# p53 interaction partners in doxorubicin-treated mouse embryonic stem cells

Endogenous p53 carrying a V5 epitope and an FKBP12(F36V) degron was immunoprecipitated from mouse TC-1 embryonic stem cells treated for 4 hours with 1 µM doxorubicin. Doxorubicin is a DNA-damaging topoisomerase II poison that stabilises and activates p53. The control is a mock pull-down from the same line after the tagged p53 had been destroyed with the degrader dTAG13.

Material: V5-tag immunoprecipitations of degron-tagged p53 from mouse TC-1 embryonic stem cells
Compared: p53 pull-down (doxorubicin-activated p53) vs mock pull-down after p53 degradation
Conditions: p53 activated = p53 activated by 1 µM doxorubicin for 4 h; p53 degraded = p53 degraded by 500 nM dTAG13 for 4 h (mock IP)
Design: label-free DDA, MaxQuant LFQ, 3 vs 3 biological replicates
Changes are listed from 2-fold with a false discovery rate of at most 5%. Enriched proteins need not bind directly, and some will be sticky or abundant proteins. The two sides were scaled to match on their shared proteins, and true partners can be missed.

Of 422 proteins tested, 6 were enriched.

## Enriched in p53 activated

| gene | protein name | factor | replicates agreeing | q |
| --- | --- | --- | --- | --- |
| Tp53 | Cellular tumor antigen p53 | 200-fold | 3/3 | 3e-05 |
| Trim24 | Transcription intermediary factor 1-alpha | 20-fold | 3/3 | 5e-05 |
| Ddx18 | ATP-dependent RNA helicase DDX18 | 6-fold | 3/3 | 0.03 |
| Npm1 | Nucleophosmin | 2.3-fold | 3/3 | 0.03 |
| Ep300 | Histone acetyltransferase p300 | 2-fold | 3/3 | 0.03 |

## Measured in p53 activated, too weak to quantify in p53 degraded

| gene name | name | replicates detected |
| --- | --- | --- |
| Pdcd11 | Protein RRP5 homolog | 3/3 |

Trim24, a histone-reading E3 ligase known to bind p53, is the most enriched partner with a measured ratio after the bait. It is joined by the acetyltransferase p300, a classic p53 coactivator, and by nucleolar proteins (Ddx18, nucleophosmin, RRP5 homolog) that may reflect nucleolar stress after DNA damage. The control cells were not exposed to doxorubicin, so some of these nucleolar proteins could be drug-related rather than p53-dependent.